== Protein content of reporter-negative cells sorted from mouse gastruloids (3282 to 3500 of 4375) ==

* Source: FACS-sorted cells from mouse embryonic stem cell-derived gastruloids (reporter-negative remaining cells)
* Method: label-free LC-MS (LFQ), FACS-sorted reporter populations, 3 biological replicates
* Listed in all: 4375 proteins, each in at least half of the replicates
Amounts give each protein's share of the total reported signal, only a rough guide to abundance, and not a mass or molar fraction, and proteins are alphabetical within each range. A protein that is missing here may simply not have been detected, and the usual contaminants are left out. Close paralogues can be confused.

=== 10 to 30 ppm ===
gene_name	protein_name
Aak1	AP2-associated protein kinase 1
Aar2	Protein AAR2 homolog
Aasdhppt	L-aminoadipate-semialdehyde dehydrogenase-phosphopantetheinyl transferase
Abt1	Activator of basal transcription 1
Acadvl	Very long-chain specific acyl-CoA dehydrogenase, mitochondrial
Acsf3	Malonate--CoA ligase ACSF3, mitochondrial
Acsl1	Long-chain-fatty-acid--CoA ligase 1
Adat2	tRNA-specific adenosine deaminase 2
Agpat4	1-acyl-sn-glycerol-3-phosphate acyltransferase delta
Anxa3	Annexin A3
Apmap	Adipocyte plasma membrane-associated protein
Arvcf	Splicing regulator ARVCF
Atf7ip	Activating transcription factor 7-interacting protein 1
Atl3	Atlastin-3
Atp1b1	Sodium/potassium-transporting ATPase subunit beta-1
Atp5if1	ATPase inhibitor, mitochondrial
Atp6v1f	V-type proton ATPase subunit F
Atpaf2	ATP synthase mitochondrial F1 complex assembly factor 2
Aven	Cell death regulator Aven
Bag1	BAG family molecular chaperone regulator 1
Bag3	BAG family molecular chaperone regulator 3
Bola1	BolA-like protein 1
Bphl	Serine hydrolase BPHL
Brd7	Bromodomain-containing protein 7
Capns1	Calpain small subunit 1
Cask	Peripheral plasma membrane protein CASK
Cast	Calpastatin
Ccdc88a	Girdin
Ccnt1	Cyclin-T1
Cdca2	Cell division cycle-associated protein 2
Cdh2	Cadherin-2
Cdk8	Cyclin-dependent kinase 8
Cdkn2aipnl	CDKN2AIP N-terminal-like protein
Cenpf	LEK1
Cep55	Centrosomal protein of 55 kDa
Cfap36	Cilia- and flagella-associated protein 36
Chd3	Chromodomain helicase DNA binding protein 3
Cnot7	CCR4-NOT transcription complex subunit 7
Cog4	Conserved oligomeric Golgi complex subunit 4
Cog6	Conserved oligomeric Golgi complex subunit 6
Crip2	Cysteine-rich protein 2
Crtap	Cartilage-associated protein
Csrp2	Cysteine and glycine-rich protein 2
Ctsa	Lysosomal protective protein
Ctu2	Cytoplasmic tRNA 2-thiolation protein 2
Custos	Protein CUSTOS
Cxxc1	CXXC-type zinc finger protein 1
Cybc1	Cytochrome b-245 chaperone 1
Dctn6	Dynactin subunit 6
Dennd6a	Protein DENND6A
Dgcr8	Microprocessor complex subunit DGCR8
Dph2	2-(3-amino-3-carboxypropyl)histidine synthase subunit 2
Dus2	tRNA-dihydrouridine(20) synthase [NAD(P)+]-like
Dusp3	Dual specificity protein phosphatase 3
Echdc2	Enoyl-CoA hydratase domain-containing protein 2, mitochondrial
Eef1akmt1	EEF1A lysine methyltransferase 1
Eif4enif1	Eukaryotic translation initiation factor 4E transporter
Eml2	Echinoderm microtubule-associated protein-like 2
Epb41l3	Band 4.1-like protein 3
Epdr1	Mammalian ependymin-related protein 1
Epha2	Ephrin type-A receptor 2
Ercc3	General transcription and DNA repair factor IIH helicase/translocase subunit XPB
Exoc2	Exocyst complex component 2
Exoc5	Exocyst complex component 5
Exoc7	Exocyst complex component 7
Farp1	FERM, ARHGEF and pleckstrin domain-containing protein 1
Fignl1	Fidgetin-like protein 1
Fsaf1	40S small subunit processome assembly factor 1
Galnt7	N-acetylgalactosaminyltransferase 7
Gap43	Neuromodulin
Get1	Guided entry of tail-anchored proteins factor 1
Ggct	Gamma-glutamylcyclotransferase
Golga2	Golgin subfamily A member 2
Gosr1	Golgi SNAP receptor complex member 1
Grk2	Beta-adrenergic receptor kinase 1
Gsk3a	Glycogen synthase kinase-3 alpha
Gyg1	Glycogenin-1
Gys1	Glycogen [starch] synthase, muscle
Haus1	HAUS augmin-like complex subunit 1
Haus6	HAUS augmin-like complex, subunit 6
Hemk2	Methyltransferase HEMK2
Hexa	Beta-hexosaminidase subunit alpha
Hif1an	Hypoxia-inducible factor 1-alpha inhibitor
Hm13	Signal peptide peptidase
Hsd17b11	Estradiol 17-beta-dehydrogenase 11
Hsdl1	Inactive hydroxysteroid dehydrogenase-like protein 1
Hspa13	Heat shock 70 kDa protein 13
Ifrd1	Interferon-related developmental regulator 1
Ina	Alpha-internexin
Ing5	Inhibitor of growth protein 5
Itpr1	Inositol 1,4,5-trisphosphate-gated calcium channel ITPR1
Khdrbs3	KH domain-containing, RNA-binding, signal transduction-associated protein 3
Kif1b	Kinesin-like protein KIF1B
Kif3a	Kinesin-like protein KIF3A
Kmt2b	Histone-lysine N-methyltransferase 2B
L2hgdh	L-2-hydroxyglutarate dehydrogenase, mitochondrial
Ldlr	Low-density lipoprotein receptor
Limd2	LIM domain-containing protein 2
Lims1	LIM and senescent cell antigen-like-containing domain protein 1
Lnpep	Leucyl-cystinyl aminopeptidase
Maged1	Melanoma-associated antigen D1
Maip1	m-AAA protease-interacting protein 1, mitochondrial
Man2a1	Alpha-mannosidase 2
Max	Protein max
Mecp2	Methyl-CpG-binding protein 2
Med22	Mediator of RNA polymerase II transcription subunit 22
Mepce	7SK snRNA methylphosphate capping enzyme
Mipep	Mitochondrial intermediate peptidase
Mpp7	MAGUK p55 subfamily member 7
Mrpl18	Large ribosomal subunit protein uL18m
Mrpl27	Large ribosomal subunit protein bL27m
Mrpl55	Large ribosomal subunit protein mL55
Mrpl57	Large ribosomal subunit protein mL63
Mrtfb	Myocardin-related transcription factor B
Mthfs	5-formyltetrahydrofolate cyclo-ligase
Mtif2	Translation initiation factor IF-2, mitochondrial
Mydgf	Myeloid-derived growth factor
Myl12a	Myosin, light chain 12A, regulatory, non-sarcomeric
Naa20	N-alpha-acetyltransferase 20
Naxd	ATP-dependent (S)-NAD(P)H-hydrate dehydratase
Ncapd3	Condensin-2 complex subunit D3
Ndc80	Kinetochore protein NDC80 homolog
Nde1	Nuclear distribution protein nudE homolog 1
Necap1	Adaptin ear-binding coat-associated protein 1
Nkrf	NF-kappa-B-repressing factor
Nom1	Nucleolar MIF4G domain-containing protein 1
Odc1	Ornithine decarboxylase
Ofd1	Centriole and centriolar satellite protein OFD1
Ogfod3	2-oxoglutarate and iron-dependent oxygenase domain-containing protein 3
Pask	PAS domain-containing serine/threonine-protein kinase
Pbx1	Pre-B-cell leukemia transcription factor 1
Pcgf2	Polycomb group RING finger protein 2
Pctp	Phosphatidylcholine transfer protein
Pcyox1l	Prenylcysteine oxidase 1-like
Pcyt1a	Choline-phosphate cytidylyltransferase A
Pdk1	[Pyruvate dehydrogenase (acetyl-transferring)] kinase isozyme 1, mitochondrial
Phactr4	Phosphatase and actin regulator 4
Phkb	Phosphorylase b kinase regulatory subunit beta
Plcb3	1-phosphatidylinositol 4,5-bisphosphate phosphodiesterase beta-3
Plod1	Procollagen-lysine,2-oxoglutarate 5-dioxygenase 1
Pm20d1	N-fatty-acyl-amino acid synthase/hydrolase PM20D1
Pofut1	GDP-fucose protein O-fucosyltransferase 1
Pole2	DNA polymerase epsilon subunit 2
Polr2j	DNA-directed RNA polymerase II subunit RPB11
Polr3e	DNA-directed RNA polymerase III subunit RPC5
Ppfia1	Ppfia1 protein
Ppp2cb	Serine/threonine-protein phosphatase 2A catalytic subunit beta isoform
Prkci	Protein kinase C iota type
Prkrip1	PRKR-interacting protein 1
Prpf39	Pre-mRNA-processing factor 39
Pten	Phosphatidylinositol 3,4,5-trisphosphate 3-phosphatase and dual-specificity protein phosphatase PTEN
Ptp4a2/Ptp4a1	Protein tyrosine phosphatase type IVA 2
Ptrhd1	Putative peptidyl-tRNA hydrolase PTRHD1
Q91V76	Ester hydrolase C11orf54 homolog
Rab11fip1	Rab11 family-interacting protein 1
Rab23	Ras-related protein Rab-23
Rab3gap1	Rab3 GTPase-activating protein catalytic subunit
Rad54l2	Helicase ARIP4
Ralgps2	Ras-specific guanine nucleotide-releasing factor RalGPS2
Rap2c	Ras-related protein Rap-2c
Rapgef2	Rap guanine nucleotide exchange factor 2
Rbmx2	RNA-binding motif protein, X-linked 2
Retreg3	Reticulophagy regulator 3
Rhot2	Mitochondrial Rho GTPase 2
Rnf113a2	Ring finger protein 113A2
Rnf25	E3 ubiquitin-protein ligase RNF25
Rsl24d1	Probable ribosome biogenesis protein RLP24
Rsrc2	Arginine/serine-rich coiled-coil protein 2
Rybp	RING1 and YY1-binding protein
Sars2	Serine--tRNA ligase, mitochondrial
Sdf2l1	Stromal cell-derived factor 2-like protein 1
Sec61a2	Protein transport protein Sec61 subunit alpha isoform 2
Selenot	Thioredoxin reductase-like selenoprotein T
Septin6	Septin-6
Serf2	Small EDRK-rich factor 2
Setd2	Histone-lysine N-methyltransferase SETD2
Sf3b5	Splicing factor 3B subunit 5
Slc12a9	Solute carrier family 12 member 9
Slc25a24	Mitochondrial adenyl nucleotide antiporter SLC25A24
Smpd2	Sphingomyelin phosphodiesterase 2
Sord	Sorbitol dehydrogenase
Spice1	Spindle and centriole-associated protein 1
Sqle	Squalene monooxygenase
Srp9	Signal recognition particle 9 kDa protein
Stx18	Syntaxin-18
Stx7	Syntaxin-7
Sumf2	Inactive C-alpha-formylglycine-generating enzyme 2
Tab1	TGF-beta-activated kinase 1 and MAP3K7-binding protein 1
Tacc2	Transforming acidic coiled-coil-containing protein 2
Taf6	Transcription initiation factor TFIID subunit 6
Taf7	Transcription initiation factor TFIID subunit 7
Taf9/Taf9b	Transcription initiation factor TFIID subunit 9
Tbp/Tbpl2	TATA-box-binding protein
Tdrd3	Tudor domain-containing protein 3
Tefm	Transcription elongation factor, mitochondrial
Tes	Testin
Tfap4	Activator protein 4
Tgs1	Trimethylguanosine synthase
Tmem120a	Transmembrane protein 120A
Tollip	Toll-interacting protein
Trim32	E3 ubiquitin-protein ligase TRIM32
Trp53i11	Tumor protein p53-inducible protein 11
Tsen54	tRNA-splicing endonuclease subunit Sen54
Uap1	UDP-N-acetylhexosamine pyrophosphorylase
Ube2s	Ubiquitin-conjugating enzyme E2 S
Ubr1	E3 ubiquitin-protein ligase UBR1
Unk	RING finger protein unkempt homolog
Utp14b	U3 small nucleolar RNA-associated protein 14 homolog B
Vmp1	Vacuole membrane protein 1
Vps26c	Vacuolar protein sorting-associated protein 26C
Vps50	Syndetin
Vps52	Vacuolar protein sorting-associated protein 52 homolog
Vrtn	Vertnin
Wdr45b	WD repeat domain phosphoinositide-interacting protein 3
Wdr55	WD repeat-containing protein 55
Wipi2	WD repeat domain phosphoinositide-interacting protein 2
Zc3hav1l	Zinc finger CCCH-type antiviral protein 1-like
Znf143	Zinc finger protein 143
Znf516	Zinc finger protein 516